**Bordetella pertussis BP3685 (Aminotransferase)**

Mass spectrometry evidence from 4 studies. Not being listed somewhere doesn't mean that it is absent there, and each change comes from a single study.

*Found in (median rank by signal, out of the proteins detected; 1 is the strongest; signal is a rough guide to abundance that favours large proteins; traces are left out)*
- cultured cells: no. 850 of 1500 (3 studies, 570 to 1000)

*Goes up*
- iron-depleted vs iron-replete medium, hfq mutant — Bordetella pertussis Tohama I cultured in Steiner-Scholte medium — 1.9-fold (n=4)
- 50 mM MgSO4 modulating conditions vs non-modulating conditions, in wild type — Bordetella pertussis Tohama I cells grown in Stainer-Scholte medium — 1.9-fold (n=5)